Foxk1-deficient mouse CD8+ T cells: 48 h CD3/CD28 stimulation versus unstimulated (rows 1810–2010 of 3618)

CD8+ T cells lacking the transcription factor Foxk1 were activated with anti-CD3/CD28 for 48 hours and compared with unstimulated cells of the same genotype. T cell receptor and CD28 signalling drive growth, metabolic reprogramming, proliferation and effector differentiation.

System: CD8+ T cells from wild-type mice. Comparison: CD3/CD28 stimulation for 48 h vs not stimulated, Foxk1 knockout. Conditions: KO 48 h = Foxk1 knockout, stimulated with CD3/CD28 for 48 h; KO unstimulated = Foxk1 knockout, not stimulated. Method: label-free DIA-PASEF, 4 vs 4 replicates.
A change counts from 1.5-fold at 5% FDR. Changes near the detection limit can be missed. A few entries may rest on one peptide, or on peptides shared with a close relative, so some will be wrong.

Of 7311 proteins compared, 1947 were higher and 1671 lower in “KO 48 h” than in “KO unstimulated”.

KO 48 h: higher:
RWD domain-containing protein 2B (Rwdd2b): 2.2x, 4/4 agree, q=0.0002; DNA-directed RNA polymerase I subunit RPA1 (Polr1a): 2.2x, 4/4 agree, q=6e-06; Intermediate conductance calcium-activated potassium channel protein 4 (Kcnn4): 2.2x, 4/4 agree, q=0.006; NADPH-dependent diflavin oxidoreductase 1 (Ndor1): 2.2x, 4/4 agree, q=0.0008; Ribosomal RNA processing protein 1 homolog A (Rrp1): 2.2x, 4/4 agree, q=3e-05; Interleukin-2 receptor subunit beta (Il2rb): 2.2x, 4/4 agree, q=0.002; N(alpha)-acetyltransferase 15, NatA auxiliary subunit (Naa15): 2.2x, 4/4 agree, q=2e-06; Granule associated Rac and RHOG effector 1 (Garre1): 2.2x, 4/4 agree, q=0.001; Ubiquitin carboxyl-terminal hydrolase 34 (Usp34): 2.2x, 4/4 agree, q=3e-05; DNA polymerase delta subunit 2 (Pold2): 2.2x, 4/4 agree, q=6e-05; Zinc finger protein 106 (Zfp106): 2.2x, 4/4 agree, q=0.0001; E3 ubiquitin-protein ligase RNF138 (Rnf138): 2.2x, 4/4 agree, q=0.0002; Reactive oxygen species modulator 1 (Romo1): 2.2x, 4/4 agree, q=0.005; Prolyl endopeptidase (Prep): 2.2x, 4/4 agree, q=9e-05; Large proline-rich protein BAG6 (Bag6): 2.2x, 4/4 agree, q=6e-06; RAS p21 protein activator 1 (Rasa1): 2.2x, 4/4 agree, q=7e-05.
Leucine zipper protein 1 (Luzp1): 2.2x, 4/4 agree, q=0.02; Nicotinamide phosphoribosyltransferase (Nampt): 2.2x, 4/4 agree, q=0.0003; Lysine-specific demethylase 5C (Kdm5c): 2.2x, 4/4 agree, q=0.003; Protein Jade-3 (Jade3): 2.2x, 4/4 agree, q=0.0008; Serine/threonine-protein phosphatase 4 regulatory subunit 3B (Ppp4r3b): 2.2x, 4/4 agree, q=3e-05; Methylcytosine dioxygenase TET3 (Tet3): 2.2x, 4/4 agree, q=0.009; Midnolin (Midn): 2.2x, 4/4 agree, q=0.03; Elongator complex protein 4 (Elp4): 2.2x, 4/4 agree, q=2e-05; Serine/threonine-protein kinase SIK3 (Sik3): 2.2x, 4/4 agree, q=6e-06; Septin-14 (Septin14): 2.2x, 4/4 agree, q=0.01; Trimethylguanosine synthase (Tgs1): 2.2x, 4/4 agree, q=2e-05; Proliferation-associated protein 2G4 (Pa2g4): 2.2x, 4/4 agree, q=0.0002; Small ribosomal subunit protein uS14 (Rps29): 2.2x, 4/4 agree, q=2e-05; POC1 centriolar protein homolog A (Poc1a): 2.2x, 4/4 agree, q=0.001; Polyadenylate-binding protein 1 (Pabpc1): 2.2x, 4/4 agree, q=3e-05; Transcriptional repressor NF-X1 (Nfx1): 2.2x, 4/4 agree, q=7e-05.
Interferon-related developmental regulator 2 (Ifrd2): 2.2x, 4/4 agree, q=0.0008; Large ribosomal subunit protein eL33 (Rpl35a): 2.2x, 4/4 agree, q=0.0007; Probable ATP-dependent RNA helicase DDX28 (Ddx28): 2.2x, 4/4 agree, q=4e-05; Disco-interacting protein 2 homolog B (Dip2b): 2.2x, 4/4 agree, q=1e-05; E3 ubiquitin-protein ligase NEDD4 (Nedd4): 2.2x, 4/4 agree, q=4e-05; Ubiquitin-associated protein 2-like (Ubap2l): 2.2x, 4/4 agree, q=6e-05; Histone-lysine N-methyltransferase, H3 lysine-79 specific (Dot1l): 2.2x, 4/4 agree, q=0.002; Gene model 561, (NCBI) (Smim26): 2.2x, 4/4 agree, q=5e-05; Holocytochrome c-type synthase (Hccs): 2.2x, 4/4 agree, q=0.0001; UTP20 small subunit processome component (Utp20): 2.2x, 4/4 agree, q=5e-06; Protein RRP5 homolog (Pdcd11): 2.1x, 4/4 agree, q=3e-06; Peptidyl-prolyl cis-trans isomerase NIMA-interacting 1 (Pin1): 2.1x, 4/4 agree, q=8e-06; SWI/SNF-related matrix-associated actin-dependent regulator of chromatin subfamily A containing DEAD/H box 1 (Smarcad1): 2.1x, 4/4 agree, q=3e-05; DNA-directed RNA polymerase III subunit RPC10 (Polr3k): 2.1x, 4/4 agree, q=0.0009; Lysine--tRNA ligase (Kars1): 2.1x, 4/4 agree, q=3e-06; Telomere-associated protein RIF1 (Rif1): 2.1x, 4/4 agree, q=0.0001.
Histone-arginine methyltransferase CARM1 (Carm1): 2.1x, 4/4 agree, q=0.0001; N(6)-adenine-specific methyltransferase METTL4 (Mettl4): 2.1x, 3/3 agree, q=0.03; DNA replication licensing factor MCM2 (Mcm2): 2.1x, 4/4 agree, q=0.001; tRNA (cytidine(32)/guanosine(34)-2'-O)-methyltransferase (Ftsj1): 2.1x, 4/4 agree, q=0.0004; E3 ubiquitin-protein ligase CHIP (Stub1): 2.1x, 4/4 agree, q=5e-06; CCAAT/enhancer binding protein zeta (Cebpz): 2.1x, 4/4 agree, q=7e-06; Nucleolar complex protein 4 homolog (Noc4l): 2.1x, 4/4 agree, q=3e-06; Neurofilament heavy polypeptide (Nefh): 2.1x, 4/4 agree, q=3e-05; Myeloid leukemia factor 2 (Mlf2): 2.1x, 4/4 agree, q=0.0003; FAST kinase domain-containing protein 5, mitochondrial (Fastkd5): 2.1x, 4/4 agree, q=0.0007; Thymidylate kinase (Dtymk): 2.1x, 4/4 agree, q=9e-05; Ribosome production factor 2 homolog (Rpf2): 2.1x, 4/4 agree, q=0.0003; Protein prenyltransferase alpha subunit repeat containing 1 (Ptar1): 2.1x, 4/4 agree, q=0.0006; rRNA-processing protein FCF1 homolog (Fcf1): 2.1x, 4/4 agree, q=0.0002; Ubiquitin-conjugating enzyme E2 E1 (Ube2e1): 2.1x, 4/4 agree, q=0.0006; DNA polymerase delta subunit 3 (Pold3): 2.1x, 4/4 agree, q=3e-05.
Glycerol-3-phosphate acyltransferase 4 (Gpat4): 2.1x, 4/4 agree, q=0.001; U3 small nucleolar RNA-associated protein 4 homolog (Utp4): 2.1x, 4/4 agree, q=2e-05; Large ribosomal subunit protein mL63 (Mrpl57): 2.1x, 4/4 agree, q=0.0001; Zinc finger protein 281 (Znf281): 2.1x, 4/4 agree, q=0.0001; Integrator complex assembly factor WDR73 (Wdr73): 2.1x, 4/4 agree, q=2e-05; Large ribosomal subunit protein uL3m (Mrpl3): 2.1x, 4/4 agree, q=2e-05; ATPase family gene 2 protein homolog B (Afg2b): 2.1x, 4/4 agree, q=0.0003; Dimethyladenosine transferase 1, mitochondrial (Tfb1m): 2.1x, 4/4 agree, q=0.01; Putative lipid scramblase CLPTM1 (Clptm1): 2.1x, 4/4 agree, q=2e-05; Carnosine N-methyltransferase (Carnmt1): 2.1x, 4/4 agree, q=4e-05; DEAH (Asp-Glu-Ala-His) box polypeptide 37 (Dhx37): 2.1x, 4/4 agree, q=6e-06; Ceramide synthase 5 (Cers5): 2.1x, 4/4 agree, q=0.0004; SH2 domain-containing protein 2A (Sh2d2a): 2.1x, 4/4 agree, q=2e-05; Translationally-controlled tumor protein (Tpt1): 2.1x, 4/4 agree, q=0.0004; Polypyrimidine tract-binding protein 2 (Ptbp2): 2.1x, 4/4 agree, q=0.0004; 2-oxoglutarate and iron-dependent oxygenase domain-containing protein 3 (Ogfod3): 2.1x, 4/4 agree, q=0.0005.
Mitochondrial ribonuclease P catalytic subunit (Prorp): 2.1x, 4/4 agree, q=0.002; Junctional adhesion molecule-like (Jaml): 2.1x, 4/4 agree, q=0.002; Large ribosomal subunit protein uL15m (Mrpl15): 2.1x, 4/4 agree, q=4e-05; tRNA N(3)-cytidine methyltransferase METTL6 (Mettl6): 2.1x, 4/4 agree, q=0.0004; Large ribosomal subunit protein uL6 (Rpl9): 2.1x, 4/4 agree, q=4e-05; Vesicle transport protein GOT1B (Golt1b): 2.1x, 4/4 agree, q=0.0008; Cytoskeleton-associated protein 5 (Ckap5): 2.1x, 4/4 agree, q=4e-06; Calcyclin-binding protein (Cacybp): 2.1x, 4/4 agree, q=2e-05; Multiple ankyrin repeats single KH domain binding protein 3 (Maskbp3): 2.1x, 4/4 agree, q=0.002; O-phosphoseryl-tRNA(Sec) selenium transferase (Sepsecs): 2.1x, 4/4 agree, q=0.0004; Zinc finger protein 219 (Znf219): 2.1x, 4/4 agree, q=0.0004; Twinkle mtDNA helicase (Twnk): 2.1x, 4/4 agree, q=0.0006; Protein OS-9 (Os9): 2.1x, 4/4 agree, q=0.001; Eukaryotic translation initiation factor 4E type 2 (Eif4e2): 2.1x, 4/4 agree, q=1e-05; ATP-dependent translocase ABCB1 (Abcb1b): 2.1x, 4/4 agree, q=0.0003; Exportin-4 (Xpo4): 2.1x, 4/4 agree, q=1e-05.
Zinc finger protein 930 (Zfp930): 2.1x, 4/4 agree, q=0.03; Chloride intracellular channel protein 4 (Clic4): 2.1x, 4/4 agree, q=5e-05; Lipoyl synthase, mitochondrial (Lias): 2.1x, 4/4 agree, q=0.004; Chromodomain-helicase-DNA-binding protein 7 (Chd7): 2.1x, 4/4 agree, q=0.0003; F-box only protein 21 (Fbxo21): 2.1x, 4/4 agree, q=0.005.

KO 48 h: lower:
NADH-cytochrome b5 reductase 3 (Cyb5r3): 2.2x, 4/4 agree, q=0.0007; Haloacid dehalogenase-like hydrolase domain-containing protein 2 (Hdhd2): 2.2x, 4/4 agree, q=0.0002; Barrier-to-autointegration factor (Banf1): 2.2x, 4/4 agree, q=0.007; Programmed cell death 6-interacting protein (Pdcd6ip): 2.2x, 4/4 agree, q=6e-06; Ribosomal protein S6 kinase alpha-3 (Rps6ka3): 2.2x, 4/4 agree, q=0.0004; Ribonucleoside-diphosphate reductase subunit M2 B (Rrm2b): 2.2x, 2/2 agree, q=0.01; Prostaglandin reductase-3 (Ptgr3): 2.2x, 4/4 agree, q=4e-05; Methylmalonyl-CoA epimerase, mitochondrial (Mcee): 2.2x, 4/4 agree, q=0.003; 6-phosphofructo-2-kinase/fructose-2,6-bisphosphatase 4 (Pfkfb4): 2.2x, 3/3 agree, q=0.004; von Willebrand factor A domain-containing protein 5A (Vwa5a): 2.2x, 4/4 agree, q=8e-06; Alpha-N-acetylneuraminide alpha-2,8-sialyltransferase (St8sia1): 2.2x, 3/3 agree, q=0.03; Flavin reductase (NADPH) (Blvrb): 2.2x, 4/4 agree, q=0.0001.
Centrosomal protein of 78 kDa (Cep78): 2.2x, 2/2 agree, q=0.03; Transmembrane reductase CYB561D2 (Cyb561d2): 2.2x, 4/4 agree, q=0.0002; Methyltransferase HEMK2 (Hemk2): 2.2x, 4/4 agree, q=0.001; Zinc finger protein 526 (Znf526): 2.2x, 4/4 agree, q=0.01; Argininosuccinate lyase (Asl): 2.2x, 4/4 agree, q=2e-05; Hdc homolog, cell cycle regulator (Heca): 2.2x, 4/4 agree, q=0.0002; WAS/WASL-interacting protein family member 1 (Wipf1): 2.2x, 4/4 agree, q=0.004; Transmembrane protein C16orf54 homolog (Q8C708): 2.2x, 4/4 agree, q=0.008; Methylcrotonoyl-CoA carboxylase beta chain, mitochondrial (Mccc2): 2.2x, 4/4 agree, q=8e-06; Mitogen-activated protein kinase kinase kinase kinase 2 (Map4k2): 2.2x, 4/4 agree, q=5e-05; LLGL scribble cell polarity complex component 2 (Llgl2): 2.2x, 4/4 agree, q=0.008; Serine/threonine-protein kinase 38 (Stk38): 2.2x, 4/4 agree, q=3e-05.
Inositol 1,4,5-trisphosphate-gated calcium channel ITPR2 (Itpr2): 2.2x, 4/4 agree, q=6e-05; Nuclear transcription factor Y subunit alpha (Nfya): 2.2x, 3/3 agree, q=0.03; Keratin, type I cytoskeletal 19 (Krt19): 2.2x, 4/4 agree, q=0.04; Solute carrier family 25, member 44 (Slc25a44): 2.2x, 3/3 agree, q=0.009; Extended synaptotagmin-1 (Esyt1): 2.2x, 4/4 agree, q=1e-05; UDP-N-acetylhexosamine pyrophosphorylase-like protein 1 (Uap1l1): 2.2x, 4/4 agree, q=0.0003; Chloride intracellular channel protein 1 (Clic1): 2.2x, 4/4 agree, q=0.002; Palmitoyl-protein thioesterase 1 (Ppt1): 2.2x, 4/4 agree, q=0.0002; Cytohesin-interacting protein (Cytip): 2.2x, 4/4 agree, q=1e-05; Paralemmin A kinase anchor protein (Pakap): 2.2x, 4/4 agree, q=0.003; Peroxiredoxin-6 (Prdx6): 2.2x, 4/4 agree, q=0.0009; Zinc finger and BTB domain containing 2 (Zbtb2): 2.2x, 4/4 agree, q=8e-05.
Tyrosine-protein phosphatase non-receptor type 12 (Ptpn12): 2.2x, 4/4 agree, q=2e-05; Protein DOP1B (Dop1b): 2.2x, 4/4 agree, q=1e-05; Protein FAM210B, mitochondrial (Fam210b): 2.1x, 3/3 agree, q=0.006; Leucine-rich repeat and calponin homology domain-containing protein 4 (Lrch4): 2.1x, 4/4 agree, q=2e-05; GRAM domain-containing protein 4 (Gramd4): 2.1x, 4/4 agree, q=6e-06; Runt-related transcription factor 3 (Runx3): 2.1x, 4/4 agree, q=4e-05; Translation machinery-associated protein 7 (Tma7): 2.1x, 4/4 agree, q=0.0001; 2-hydroxyacyl-CoA lyase 2 (Ilvbl): 2.1x, 4/4 agree, q=4e-06; ATP-dependent translocase ABCB1 (Abcb1a): 2.1x, 4/4 agree, q=0.04; Protein-L-isoaspartate(D-aspartate) O-methyltransferase (Pcmt1): 2.1x, 4/4 agree, q=0.0002; Succinate--CoA ligase [ADP/GDP-forming] subunit alpha, mitochondrial (Suclg1): 2.1x, 4/4 agree, q=0.0002; Phosphatidylinositol transfer protein alpha isoform (Pitpna): 2.1x, 4/4 agree, q=5e-06.
Aflatoxin B1 aldehyde reductase member 2 (Akr7a2): 2.1x, 4/4 agree, q=2e-05; Isochorismatase domain-containing protein 2A (Isoc2a): 2.1x, 4/4 agree, q=6e-05; GRB2-related adaptor protein 2 (Grap2): 2.1x, 4/4 agree, q=7e-06; F-box only protein 7 (Fbxo7): 2.1x, 3/3 agree, q=0.03; Histone-lysine N-methyltransferase SETDB2 (Setdb2): 2.1x, 4/4 agree, q=0.002; PC4 and SFRS1-interacting protein (Psip1): 2.1x, 4/4 agree, q=3e-05; IkappaB kinase (Ikbkb): 2.1x, 4/4 agree, q=1e-05; Friend leukemia integration 1 transcription factor (Fli1): 2.1x, 4/4 agree, q=3e-05; Succinate--CoA ligase [ADP-forming] subunit beta, mitochondrial (Sucla2): 2.1x, 4/4 agree, q=0.0005; Nondiscriminating glutamyl-tRNA synthetase EARS2, mitochondrial (Ears2): 2.1x, 4/4 agree, q=0.0001; U6 snRNA-associated Sm-like protein LSm6 (Lsm6): 2.1x, 4/4 agree, q=0.004; Enoyl-CoA delta isomerase 1, mitochondrial (Eci1): 2.1x, 4/4 agree, q=0.0002.
Cystatin-B (Cstb): 2.1x, 4/4 agree, q=5e-05; Uridine-cytidine kinase-like 1 (Uckl1): 2.1x, 4/4 agree, q=0.0001; DNA-directed RNA polymerase II subunit RPB4 (Polr2d): 2.1x, 3/3 agree, q=0.01; Zyxin (Zyx): 2.1x, 4/4 agree, q=6e-06; Glycogen phosphorylase, muscle form (Pygm): 2.1x, 4/4 agree, q=0.02; DNA-binding protein SATB1 (Satb1): 2.1x, 4/4 agree, q=4e-05; NFATC2-interacting protein (Nfatc2ip): 2.1x, 4/4 agree, q=2e-05; Centrosomal protein of 120 kDa (Cep120): 2.1x, 4/4 agree, q=8e-05; F-actin-capping protein subunit beta (Capzb): 2.1x, 4/4 agree, q=3e-05; SUMO-conjugating enzyme UBC9 (Ube2i): 2.1x, 4/4 agree, q=1e-05; Kynurenine--oxoglutarate transaminase 1 (Kyat1): 2.1x, 4/4 agree, q=6e-05; Interferon activated gene 203 (Ifi203): 2.1x, 4/4 agree, q=8e-06.
Solute carrier family 37 (glucose-6-phosphate transporter), member 4 (Slc37a4): 2.1x, 4/4 agree, q=0.007; Myosin-9 (Myh9): 2.1x, 4/4 agree, q=2e-05; Transport and Golgi organization 2 homolog (Tango2): 2.1x, 4/4 agree, q=0.0002; Serine/threonine-protein phosphatase 2A activator (Ptpa): 2.1x, 4/4 agree, q=3e-05; Glyoxylate reductase/hydroxypyruvate reductase (Grhpr): 2.1x, 4/4 agree, q=3e-05; Transmembrane protein 222 (Tmem222): 2.1x, 4/4 agree, q=0.004; Serine/threonine-protein phosphatase 6 regulatory ankyrin repeat subunit B (Ankrd44): 2.1x, 4/4 agree, q=8e-06; Torsin-3A (Tor3a): 2.1x, 4/4 agree, q=0.02; Methionine-R-sulfoxide reductase B2, mitochondrial (Msrb2): 2.1x, 4/4 agree, q=0.0001; Zinc finger protein 691 (Znf691): 2.1x, 3/3 agree, q=0.005; Adenylate cyclase type 7 (Adcy7): 2.1x, 4/4 agree, q=0.0001; Transmembrane protein 254 (Tmem254): 2.1x, 4/4 agree, q=0.004.
Tropomyosin 1, alpha (Tpm1): 2.1x, 4/4 agree, q=0.003; Protein canopy homolog 4 (Cnpy4): 2.1x, 4/4 agree, q=0.0005; Putative phospholipase B-like 2 (Plbd2): 2.1x, 4/4 agree, q=9e-05; Coiled-coil domain-containing protein 71 (Ccdc71): 2.1x, 3/3 agree, q=0.002; Protein DEK (Dek): 2.1x, 4/4 agree, q=0.002; Rho GTPase-activating protein 27 (Arhgap27): 2.1x, 4/4 agree, q=0.006; Glutathione peroxidase 1 (Gpx1): 2.1x, 4/4 agree, q=1e-05; AP complex subunit sigma (Ap1s2): 2.1x, 4/4 agree, q=0.03; Zinc finger CCCH-type with G patch domain-containing protein (Zgpat): 2.1x, 4/4 agree, q=0.0001; Crk-like protein (Crkl): 2.1x, 4/4 agree, q=2e-05; Nuclear pore membrane glycoprotein 210 (Nup210): 2.1x, 4/4 agree, q=3e-05; UPF0598 protein C8orf82 homolog (Q8VE95): 2.1x, 4/4 agree, q=0.0003.
Kinesin light chain 4 (Klc4): 2.1x, 4/4 agree, q=0.001; cAMP-dependent protein kinase catalytic subunit beta (Prkacb): 2.1x, 4/4 agree, q=3e-05; NADH dehydrogenase [ubiquinone] 1 alpha subcomplex subunit 7 (Ndufa7): 2.1x, 4/4 agree, q=0.0001; Gamma-glutamylcyclotransferase (Ggct): 2.1x, 4/4 agree, q=0.003.